Title: Saccharomyces cerevisiae GCD14 (tRNA (adenine(58)-N(1))-methyltransferase catalytic subunit TRM61)

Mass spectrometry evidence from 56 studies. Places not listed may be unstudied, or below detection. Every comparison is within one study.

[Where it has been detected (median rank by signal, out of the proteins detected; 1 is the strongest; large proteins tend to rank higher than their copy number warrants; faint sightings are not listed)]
- cultured cells	rank 1500 of 3600 (51 studies, middle half 1200 to 1800)

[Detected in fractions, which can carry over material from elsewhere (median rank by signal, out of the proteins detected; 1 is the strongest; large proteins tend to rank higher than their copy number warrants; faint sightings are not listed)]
- cultured cells, nucleus	rank 540 of 3400 (1 study)
- cultured cells, chromatin	rank 1100 of 4300 (2 studies, 880 to 1200)
- cultured cells, 24,000 g pellet	rank 1000 of 3400 (1 study)

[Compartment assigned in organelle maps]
- nucleus	yeast cells

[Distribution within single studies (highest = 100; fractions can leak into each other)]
- fractions of cultured cells: whole 100, crude membranes 54, ER membranes, Rtn1 immunoisolation 16, carbonate-washed membranes 13

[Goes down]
- tunicamycin (4 h) vs untreated [wild-type Saccharomyces cerevisiae cells grown in SCD medium]: 1.5-fold (n=4)

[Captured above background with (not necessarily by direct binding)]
- Pab1-TAP pull-down vs total extract [TAP-tag purifications from Saccharomyces cerevisiae cells vs total protein extract of Saccharomyces cerevisiae cells]: 9.6-fold (n=3)
- FLAG-tagged Jlp2 pull-down vs HA-tagged Jlp2 control [anti-FLAG pull-downs from Saccharomyces cerevisiae cells]: 8.3-fold (n=4)

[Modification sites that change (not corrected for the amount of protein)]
- S302 phosphorylation (P46959): nitrogen starvation vs exponential growth, wild type [Saccharomyces cerevisiae wild-type cells grown in synthetic dextrose complete medium]: 1.9-fold higher (n=6)